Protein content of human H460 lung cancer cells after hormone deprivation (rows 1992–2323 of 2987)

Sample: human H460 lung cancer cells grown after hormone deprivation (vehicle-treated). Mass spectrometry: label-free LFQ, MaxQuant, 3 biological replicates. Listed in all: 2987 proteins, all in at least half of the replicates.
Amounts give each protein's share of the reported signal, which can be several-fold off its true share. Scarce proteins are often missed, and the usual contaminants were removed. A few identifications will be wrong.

Rank	Symbol	Protein name	Amount (ppm)
1992	POLA1	DNA polymerase alpha catalytic subunit	66
1993	PPIG	Peptidyl-prolyl cis-trans isomerase G	66
1994	APLP2	Amyloid beta precursor like protein 2	66
1995	PAFAH1B3	Platelet-activating factor acetylhydrolase IB subunit alpha1	66
1996	PLOD1	Procollagen-lysine,2-oxoglutarate 5-dioxygenase 1	66
1997	MAIP1	m-AAA protease-interacting protein 1, mitochondrial	66
1998	NNT	NAD(P) transhydrogenase, mitochondrial	66
1999	TOMM34	Mitochondrial import receptor subunit TOM34	66
2000	UBR5	E3 ubiquitin-protein ligase UBR5	66
2001	VRK1	Serine/threonine-protein kinase VRK1	66
2002	RIOX1	Ribosomal oxygenase 1	66
2003	UCHL3	Ubiquitin carboxyl-terminal hydrolase isozyme L3	66
2004	ATP13A1	Endoplasmic reticulum transmembrane helix translocase	66
2005	MRPS28	Small ribosomal subunit protein bS1m	66
2006	NT5C3A	Cytosolic 5'-nucleotidase 3A	66
2007	ECPAS	Proteasome adapter and scaffold protein ECM29	66
2008	GTF3C1	General transcription factor 3C polypeptide 1	66
2009	SHC1	SHC-transforming protein 1	66
2010	SNAP23	Synaptosomal-associated protein 23	66
2011	PPP2R1B	Serine/threonine-protein phosphatase 2A 65 kDa regulatory subunit A beta isoform	65
2012	PTCD3	Small ribosomal subunit protein mS39	65
2013	ABHD10	Palmitoyl-protein thioesterase ABHD10, mitochondrial	65
2014	HPDL	4-hydroxyphenylpyruvate dioxygenase-like protein	65
2015	TSNAX	Translin-associated protein X	65
2016	ESYT2	Extended synaptotagmin-2	65
2017	EMC2	ER membrane protein complex subunit 2	65
2018	RAP2B	Ras-related protein Rap-2b	65
2019	UROD	Uroporphyrinogen decarboxylase	65
2020	NCAPG	Condensin complex subunit 3	65
2021	GTF3C5	General transcription factor 3C polypeptide 5	65
2022	USP36	Ubiquitin carboxyl-terminal hydrolase 36	65
2023	SNX1	Sorting nexin-1	64
2024	SRP19	Signal recognition particle 19 kDa protein	64
2025	APRT	Adenine phosphoribosyltransferase	64
2026	ADSS2	Adenylosuccinate synthetase isozyme 2	64
2027	PRP4K	Serine/threonine-protein kinase PRP4 homolog	64
2028	IMP3	U3 small nucleolar ribonucleoprotein protein IMP3	64
2029	GRWD1	Glutamate-rich WD repeat-containing protein 1	64
2030	NLE1	Notchless protein homolog 1	64
2031	EXOSC3	Exosome complex component RRP40	64
2032	CPT1A	Carnitine O-palmitoyltransferase 1, liver isoform	64
2033	OGFOD1	Prolyl 3-hydroxylase OGFOD1	64
2034	ACOT7	Cytosolic acyl coenzyme A thioester hydrolase	64
2035	PPP1R18	Phostensin	64
2036	ARL1	ADP-ribosylation factor-like protein 1	63
2037	ABCC2	ATP-binding cassette sub-family C member 2	63
2038	NUP35	Nucleoporin NUP35	63
2039	CORO1B	Coronin-1B	63
2040	RBM12B	RNA-binding protein 12B	63
2041	NUP107	Nuclear pore complex protein Nup107	63
2042	DNPEP	Aspartyl aminopeptidase	63
2043	XPO5	Exportin-5	63
2044	PRKRA	Interferon-inducible double-stranded RNA-dependent protein kinase activator A	63
2045	GAA	Lysosomal alpha-glucosidase	63
2046	MRPL47	Large ribosomal subunit protein uL29m	63
2047	NUP188	Nucleoporin NUP188	63
2048	TCEAL4	Transcription elongation factor A protein-like 4	63
2049	NUBP2	Cytosolic Fe-S cluster assembly factor NUBP2	63
2050	AFG2A	ATPase family gene 2 protein homolog A	62
2051	NELFE	Negative elongation factor E	62
2052	GOLGB1	Golgin subfamily B member 1	62
2053	MRPL16	Large ribosomal subunit protein uL16m	62
2054	MORF4L2	Mortality factor 4-like protein 2	62
2055	POLR2B	DNA-directed RNA polymerase II subunit RPB2	62
2056	TRIAP1	TP53-regulated inhibitor of apoptosis 1	62
2057	CAMK2D	Calcium/calmodulin-dependent protein kinase type II subunit delta	62
2058	HEBP1	Heme-binding protein 1	62
2059	RTF1	RNA polymerase-associated protein RTF1 homolog	62
2060	RNF20	E3 ubiquitin-protein ligase BRE1A	62
2061	MAP2	Microtubule-associated protein 2	62
2062	HUWE1	E3 ubiquitin-protein ligase HUWE1	62
2063	HSPB8	Heat shock protein beta-8	62
2064	RBM34	RNA-binding protein 34	62
2065	HSBP1	Heat shock factor-binding protein 1	62
2066	SPECC1L	Cytospin-A	62
2067	ITGB5	Integrin beta-5	62
2068	RAB27B	Ras-related protein Rab-27B	62
2069	TNPO3	Transportin-3	62
2070	BAZ1A	Bromodomain adjacent to zinc finger domain protein 1A	62
2071	SH3BGRL	Adapter SH3BGRL	62
2072	UTP4	U3 small nucleolar RNA-associated protein 4 homolog	61
2073	SMC4	Structural maintenance of chromosomes protein 4	61
2074	GPHN	Gephyrin	61
2075	HTRA2	Serine protease HTRA2, mitochondrial	61
2076	RPRD2	Regulation of nuclear pre-mRNA domain-containing protein 2	61
2077	PSMF1	Proteasome inhibitor PI31 subunit	61
2078	NRAS	GTPase NRas	61
2079	NUP58	Nucleoporin p58/p45	61
2080	PNPO	Pyridoxine-5'-phosphate oxidase	61
2081	SNRNP27	U4/U6.U5 small nuclear ribonucleoprotein 27 kDa protein	61
2082	ITPA	Inosine triphosphate pyrophosphatase	61
2083	SCOC	Short coiled-coil protein	61
2084	PAFAH1B1	Platelet-activating factor acetylhydrolase IB subunit beta	60
2085	MRPS11	Small ribosomal subunit protein uS11m	60
2086	SARS1	Serine--tRNA ligase, cytoplasmic	60
2087	TAP1	Antigen peptide transporter 1	60
2088	CHD1	Chromodomain-helicase-DNA-binding protein 1	60
2089	LNPEP	Leucyl-cystinyl aminopeptidase	60
2090	DLG1	Disks large homolog 1	60
2091	MBD3	Methyl-CpG-binding domain protein 3	60
2092	ACO1	Cytoplasmic aconitate hydratase	60
2093	MRPL42	Large ribosomal subunit protein mL42	60
2094	SMAD2	Mothers against decapentaplegic homolog 2	60
2095	PAK2	Serine/threonine-protein kinase PAK 2	60
2096	PPP2R2A	Serine/threonine-protein phosphatase 2A 55 kDa regulatory subunit B alpha isoform	59
2097	RNF113A	E3 ubiquitin-protein ligase RNF113A	59
2098	PTPN1	Tyrosine-protein phosphatase non-receptor type 1	59
2099	MRPL9	Large ribosomal subunit protein bL9m	59
2100	PRPSAP2	Phosphoribosyl pyrophosphate synthase-associated protein 2	59
2101	MTA1	Metastasis-associated protein MTA1	59
2102	PDCL3	Phosducin-like protein 3	59
2103	PFKM	ATP-dependent 6-phosphofructokinase, muscle type	59
2104	MRPL1	Large ribosomal subunit protein uL1m	59
2105	GRB2	Growth factor receptor-bound protein 2	59
2106	UTP6	U3 small nucleolar RNA-associated protein 6 homolog	59
2107	SURF6	Surfeit locus protein 6	59
2108	LGMN	Legumain	59
2109	PLAA	Phospholipase A-2-activating protein	59
2110	COPS5	COP9 signalosome complex subunit 5	59
2111	MDC1	Mediator of DNA damage checkpoint protein 1	59
2112	NAA25	N-alpha-acetyltransferase 25, NatB auxiliary subunit	59
2113	UBXN7	UBX domain-containing protein 7	59
2114	PEA15	Astrocytic phosphoprotein PEA-15	59
2115	HSPA14	Heat shock 70 kDa protein 14	59
2116	CPNE3	Copine-3	59
2117	HMG20A	High mobility group protein 20A	58
2118	THOC3	THO complex subunit 3	58
2119	USP10	Ubiquitin carboxyl-terminal hydrolase 10	58
2120	CHMP4A	Charged multivesicular body protein 4a	58
2121	DDX3Y	ATP-dependent RNA helicase DDX3Y	58
2122	GDI1	Rab GDP dissociation inhibitor alpha	58
2123	SUPT6H	Transcription elongation factor SPT6	58
2124	TUBG1/TUBG2	Tubulin gamma-1 chain	58
2125	PAG1	Phosphoprotein associated with glycosphingolipid-enriched microdomains 1	58
2126	SERPINB2	Plasminogen activator inhibitor 2	58
2127	MACF1	Microtubule-actin cross-linking factor 1, isoforms 1/2/3/4/5	58
2128	PBRM1	Protein polybromo-1	58
2129	PLS1	Plastin-1	58
2130	GPS1	COP9 signalosome complex subunit 1	58
2131	CD320	CD320 antigen	58
2132	ADAM9	Disintegrin and metalloproteinase domain-containing protein 9	58
2133	SELENOI	Ethanolaminephosphotransferase 1	58
2134	DHX38	Pre-mRNA-splicing factor ATP-dependent RNA helicase PRP16	58
2135	NTMT1	N-terminal Xaa-Pro-Lys N-methyltransferase 1	57
2136	NXF1	Nuclear RNA export factor 1	57
2137	SLX9	Ribosome biogenesis protein SLX9 homolog	57
2138	DNAJB4	DnaJ homolog subfamily B member 4	57
2139	NDUFB4	NADH dehydrogenase [ubiquinone] 1 beta subcomplex subunit 4	57
2140	TPX2	Targeting protein for Xklp2	57
2141	BRCC3	Lys-63-specific deubiquitinase BRCC36	57
2142	RPAP3	RNA polymerase II-associated protein 3	57
2143	ITPR3	Inositol 1,4,5-trisphosphate-gated calcium channel ITPR3	57
2144	TMX4	Thioredoxin-related transmembrane protein 4	57
2145	ZNRD2	Protein ZNRD2	57
2146	RRP7A	Ribosomal RNA-processing protein 7 homolog A	57
2147	CFL2	Cofilin-2	57
2148	PLXNB2	Plexin-B2	57
2149	SLC7A1	High affinity cationic amino acid transporter 1	57
2150	WDR74	WD repeat-containing protein 74	57
2151	CUL1	Cullin-1	57
2152	FAM114A1	Protein NOXP20	56
2153	PAIP1	Polyadenylate-binding protein-interacting protein 1	56
2154	SMPD4	Sphingomyelin phosphodiesterase 4	56
2155	SMARCA4	SWI/SNF-related matrix-associated actin-dependent regulator of chromatin subfamily A member 4	56
2156	GNA11	Guanine nucleotide-binding protein subunit alpha-11	56
2157	SEL1L	Protein sel-1 homolog 1	56
2158	MTHFD1L	Monofunctional C1-tetrahydrofolate synthase, mitochondrial	56
2159	AAAS	Aladin	56
2160	FLII	Protein flightless-1 homolog	56
2161	PDK1	[Pyruvate dehydrogenase (acetyl-transferring)] kinase isozyme 1, mitochondrial	56
2162	NDUFA12	NADH dehydrogenase [ubiquinone] 1 alpha subcomplex subunit 12	56
2163	TMEM214	Transmembrane protein 214	56
2164	CLPTM1L	Lipid scramblase CLPTM1L	56
2165	ATP6V0D1	V-type proton ATPase subunit d 1	56
2166	AP1G1	AP-1 complex subunit gamma-1	56
2167	TWF2	Twinfilin-2	55
2168	ERAP1	Endoplasmic reticulum aminopeptidase 1	55
2169	MRPS9	Small ribosomal subunit protein uS9m	55
2170	GEMIN4	Gem-associated protein 4	55
2171	LAMTOR3	Ragulator complex protein LAMTOR3	55
2172	GABPA	GA-binding protein alpha chain	55
2173	MCTS1	Malignant T-cell-amplified sequence 1	55
2174	WDR75	WD repeat-containing protein 75	55
2175	RRAS2	Ras-related protein R-Ras2	55
2176	AUP1	Lipid droplet-regulating VLDL assembly factor AUP1	55
2177	ZNF280C	Zinc finger protein 280C	55
2178	DYNC1LI1	Cytoplasmic dynein 1 light intermediate chain 1	55
2179	URB1	Nucleolar pre-ribosomal-associated protein 1	55
2180	RHOC	Rho-related GTP-binding protein RhoC	55
2181	NDUFS5	NADH dehydrogenase [ubiquinone] iron-sulfur protein 5	55
2182	CUL4A	Cullin-4A	54
2183	KPNA6	Importin subunit alpha-7	54
2184	ANXA4	Annexin A4	54
2185	SYAP1	Synapse-associated protein 1	54
2186	UMPS	Uridine 5'-monophosphate synthase	54
2187	WAC	WW domain-containing adapter protein with coiled-coil	54
2188	MRM1	rRNA methyltransferase 1, mitochondrial	54
2189	HAX1	HCLS1-associated protein X-1	54
2190	CPSF2	Cleavage and polyadenylation specificity factor subunit 2	54
2191	NVL	Nuclear valosin-containing protein-like	54
2192	BCS1L	Mitochondrial chaperone BCS1	54
2193	FLOT2	Flotillin-2	54
2194	INTS3	Integrator complex subunit 3	54
2195	PRKAR1A	cAMP-dependent protein kinase type I-alpha regulatory subunit	54
2196	XPOT	Exportin-T	54
2197	RAD50	DNA repair protein RAD50	54
2198	NOL9	Polynucleotide 5'-hydroxyl-kinase NOL9	54
2199	UACA	Uveal autoantigen with coiled-coil domains and ankyrin repeats	54
2200	POGZ	Pogo transposable element with ZNF domain	54
2201	TMEM165	Putative divalent cation/proton antiporter TMEM165	54
2202	MYO1B	Unconventional myosin-Ib	54
2203	SLC5A6	Sodium-dependent multivitamin transporter	54
2204	RAI14	Ankycorbin	54
2205	HSPBP1	Hsp70-binding protein 1	54
2206	MRPL14	Large ribosomal subunit protein uL14m	53
2207	DNPH1	5-hydroxymethyl-dUMP N-hydrolase	53
2208	RBMS2	RNA-binding motif, single-stranded-interacting protein 2	53
2209	TST	Thiosulfate sulfurtransferase	53
2210	SIGMAR1	Sigma non-opioid intracellular receptor 1	53
2211	KIFC3	Kinesin-like protein KIFC3	53
2212	DDX19A	ATP-dependent RNA helicase DDX19A	53
2213	CENPV	Centromere protein V	53
2214	SBDS	Ribosome maturation protein SBDS	53
2215	PPP1R10	Serine/threonine-protein phosphatase 1 regulatory subunit 10	53
2216	ERC1	ELKS/Rab6-interacting/CAST family member 1	53
2217	THOC5	THO complex subunit 5	53
2218	DHX16	Pre-mRNA-splicing factor ATP-dependent RNA helicase DHX16	53
2219	SLK	STE20-like serine/threonine-protein kinase	53
2220	ANKFY1	Rabankyrin-5	52
2221	PCF11	Pre-mRNA cleavage complex 2 protein Pcf11	52
2222	SCARA5	Scavenger receptor class A member 5	52
2223	RCL1	RNA 3'-terminal phosphate cyclase-like protein	52
2224	PAPSS1	Bifunctional 3'-phosphoadenosine 5'-phosphosulfate synthase 1	52
2225	THOC6	THO complex subunit 6	52
2226	RCOR1	REST corepressor 1	52
2227	ATP6V1F	V-type proton ATPase subunit F	52
2228	REXO4	RNA exonuclease 4	52
2229	MCMBP	Mini-chromosome maintenance complex-binding protein	52
2230	PSMD10	26S proteasome non-ATPase regulatory subunit 10	52
2231	IFRD1	Interferon-related developmental regulator 1	51
2232	FAM98A	Protein FAM98A	51
2233	PRC1	Protein regulator of cytokinesis 1	51
2234	CUL4B	Cullin-4B	51
2235	GTF2I	General transcription factor II-I	51
2236	NOSIP	Nitric oxide synthase-interacting protein	51
2237	MRPS34	Small ribosomal subunit protein mS34	51
2238	CADM2	Cell adhesion molecule 2	51
2239	RPP30	Ribonuclease P protein subunit p30	51
2240	XPR1	Solute carrier family 53 member 1	51
2241	AP2A2	AP-2 complex subunit alpha-2	51
2242	NAA10	N-alpha-acetyltransferase 10	51
2243	KIRREL1	Kin of IRRE-like protein 1	51
2244	INTS7	Integrator complex subunit 7	51
2245	KIDINS220	Kinase D-interacting substrate of 220 kDa	51
2246	NDUFAF3	NADH dehydrogenase [ubiquinone] 1 alpha subcomplex assembly factor 3	51
2247	NOP9	Nucleolar protein 9	51
2248	CYP51A1	Lanosterol 14-alpha demethylase	50
2249	DNAJC11	DnaJ homolog subfamily C member 11	50
2250	ORC2	Origin recognition complex subunit 2	50
2251	CNPY3	Protein canopy homolog 3	50
2252	NIT2	Omega-amidase NIT2	50
2253	MAFG	Transcription factor MafG	50
2254	KIF21A	Kinesin-like protein KIF21A	50
2255	NDUFB8	NADH dehydrogenase [ubiquinone] 1 beta subcomplex subunit 8, mitochondrial	50
2256	SAR1B	Small COPII coat GTPase SAR1B	50
2257	ZPR1	Zinc finger protein ZPR1	50
2258	PTRHD1	Putative peptidyl-tRNA hydrolase PTRHD1	50
2259	LRRC47	Leucine-rich repeat-containing protein 47	49
2260	EML4	Echinoderm microtubule-associated protein-like 4	49
2261	TBCE	Tubulin-specific chaperone E	49
2262	SNX5	Sorting nexin-5	49
2263	UTP25	U3 small nucleolar RNA-associated protein 25 homolog	49
2264	RHOB	Rho-related GTP-binding protein RhoB	49
2265	CNOT1	CCR4-NOT transcription complex subunit 1	49
2266	STK3	Serine/threonine-protein kinase 3	49
2267	NOPCHAP1	NOP protein chaperone 1	49
2268	DCAF13	DDB1- and CUL4-associated factor 13	49
2269	SCAF8	SR-related and CTD-associated factor 8	49
2270	ATPAF1	ATP synthase mitochondrial F1 complex assembly factor 1	49
2271	HEATR3	HEAT repeat-containing protein 3	49
2272	TFB2M	Dimethyladenosine transferase 2, mitochondrial	49
2273	RBM15	RNA-binding protein 15	48
2274	UTRN	Utrophin	48
2275	NADK2	NAD kinase 2, mitochondrial	48
2276	YTHDC1	YTH domain-containing protein 1	48
2277	PHIP	PH-interacting protein	48
2278	FKBP15	FK506-binding protein 15	48
2279	KIF4A	Chromosome-associated kinesin KIF4A	48
2280	MRPL19	Large ribosomal subunit protein bL19m	48
2281	HMBS	Porphobilinogen deaminase	48
2282	NIBAN2	Protein Niban 2	48
2283	PALS2	Protein PALS2	48
2284	WDR82	WD repeat-containing protein 82	48
2285	NUSAP1	Nucleolar and spindle-associated protein 1	48
2286	RAB34	Ras-related protein Rab-34	48
2287	MEPCE	7SK snRNA methylphosphate capping enzyme	48
2288	MNAT1	CDK-activating kinase assembly factor MAT1	47
2289	AP3B1	AP-3 complex subunit beta-1	47
2290	TNFAIP2	Tumor necrosis factor alpha-induced protein 2	47
2291	VKORC1L1	Vitamin K epoxide reductase complex subunit 1-like protein 1	47
2292	FBXO22	F-box only protein 22	47
2293	NUP37	Nucleoporin Nup37	47
2294	RPS6KA3	Ribosomal protein S6 kinase alpha-3	47
2295	PHPT1	14 kDa phosphohistidine phosphatase	47
2296	LEMD3	Inner nuclear membrane protein Man1	47
2297	WASL	Actin nucleation-promoting factor WASL	47
2298	SACM1L	Phosphatidylinositol-3-phosphatase SAC1	47
2299	ZW10	Centromere/kinetochore protein zw10 homolog	47
2300	SYPL1	Synaptophysin-like protein 1	47
2301	BLMH	Bleomycin hydrolase	47
2302	RHEB	GTP-binding protein Rheb	47
2303	PPME1	Protein phosphatase methylesterase 1	47
2304	SPCS1	Signal peptidase complex subunit 1	46
2305	SERPINE2	Glia-derived nexin	46
2306	FKBP5	Peptidyl-prolyl cis-trans isomerase FKBP5	46
2307	SLITRK4	SLIT and NTRK-like protein 4	46
2308	FHOD1	FH1/FH2 domain-containing protein 1	46
2309	LSM6	U6 snRNA-associated Sm-like protein LSm6	46
2310	NSF	Vesicle-fusing ATPase	46
2311	P3H2	Prolyl 3-hydroxylase 2	46
2312	BTAF1	TATA-binding protein-associated factor 172	46
2313	STRN	Striatin	46
2314	FAHD2A	Oxaloacetate tautomerase FAHD2A, mitochondrial	46
2315	L2HGDH	L-2-hydroxyglutarate dehydrogenase, mitochondrial	46
2316	FMR1	Fragile X messenger ribonucleoprotein 1	46
2317	DAG1	Dystroglycan 1	46
2318	LYPLA1	Acyl-protein thioesterase 1	46
2319	MIDEAS	Mitotic deacetylase-associated SANT domain protein	45
2320	TMED5	Transmembrane emp24 domain-containing protein 5	45
2321	POLR1E	DNA-directed RNA polymerase I subunit RPA49	45
2322	DYNLT3	Dynein light chain Tctex-type 3	45
2323	NELFCD	Negative elongation factor C/D	45